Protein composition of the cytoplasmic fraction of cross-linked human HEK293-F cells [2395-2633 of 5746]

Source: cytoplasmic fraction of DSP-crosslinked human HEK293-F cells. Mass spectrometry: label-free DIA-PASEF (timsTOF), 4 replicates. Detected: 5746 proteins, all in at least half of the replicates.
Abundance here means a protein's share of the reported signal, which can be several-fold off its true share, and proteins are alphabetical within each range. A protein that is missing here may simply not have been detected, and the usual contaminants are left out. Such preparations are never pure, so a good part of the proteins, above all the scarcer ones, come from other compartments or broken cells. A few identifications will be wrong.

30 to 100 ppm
AASS
ACAD11
ACADVL
ACOT1
ACOX1
AGFG1
AIDA
AKT2
ALCAM
ANAPC1
AP1S3
ARAP1
ARHGEF12
ARHGEF7
ARMC1
ATP6V1C1
ATP6V1G1
BIRC6
BPGM
BPHL
BRAF
BRAT1
BRIX1
C17orf75
C8orf82
CARS2
CBFB
CCDC134
CCDC25
CCDC50
CCZ1B/CCZ1
CD151
CDH2
CDKN2A
CEP170
CERT1
CETN2
CLASP1
CMSS1
CMTR1
COPE
COX20
CPSF2
CRLF3
CSNK1D
CSNK1E
CSTF1
CUTC
CYC1
DCAF8
DCTN5
DNAJC10
DTNBP1
DYNLT3
EIF4E2
EMC10
EML3
EPB41L3
EPN2
ETFDH
EXOC8
FAM91A1
FAR1
FN3KRP
FSD1
GAN
GAR1
GBA1
GGA2
GINS3
GOSR1
GPCPD1
GPN1
GTF2F2
GTF3C5
GTPBP4
HAX1
HERC4
HK2
HMOX2
HPS6
HS1BP3
HSF1
IFIT5
ILK
ITPK1
KIF2C
KLHL4
LNPEP
LRATD2
LRWD1
MAD1L1
MAGT1
MAP1A
MAP2K3
MEGF8
METTL13
MGME1
MIX23
MOB4
MPP1
MRPL1
MRPL21
MRPL3
MRPL41
MRPS25
MRPS9
MRTO4
MSH3
MSMO1
MTCH2
MTO1
MTRR
MTX1
MVB12A
MVK
NARS2
NDE1
NDUFA4
NDUFAF2
NDUFB4
NDUFS2
NDUFS8
NEU1
NFYC
NOP56
NOVA2
NUB1
NUDT2
NUDT4
NUP133
NUP210
NUP54
OGDH
OGT
OSTF1
PATL1
PAWR
PDPR
PGAM5
PI4K2A
PIGK
PIGS
PIK3R4
POFUT2
POLD3
POLE
POLR2C
POP7
PPFIA1
PPIP5K2
PPM1B
PPP1R2
PPP1R8
PPP6R2
PPT2
PRCC
PROCR
PTGFRN
PTK2
PTPN23
RABEP1
RABGGTB
RBM42
RBX1
RNF20
RPP25L
RPS6KA1
RTKN
RUFY3
SCD
SCRIB
SCYL2
SEC23IP
SELENBP1
SEPTIN3
SERF2
SETD3
SH3BP1
SIRT5
SLC25A24
SLC25A4
SMARCA4
SMARCB1
SPC25
SRR
SRSF9
STT3B
SUPT4H1
SWAP70
SZRD1
TAMM41
TATDN1
TBC1D10B
TBC1D24
TBC1D9B
TBCC
TBL3
TELO2
THOC2
THYN1
TIA1
TIMM23
TJP2
TMED7
TMT1A
TNFAIP8
TOM1L2
TOMM40
TRA2B
TRABD
TRAPPC12
TRIP10
TRIR
TRUB1
TSPYL1
TTC28
TTI1
TTI2
TXNRD2
U2SURP
UBE2A
UBE3A
UBQLN1
UBXN7
UNG
UPF2
URI1
USP47
VPS52
VPS53
WDR11
WDR3
WDR41
WDR48
XPO6
XRCC4
YOD1
ZMPSTE24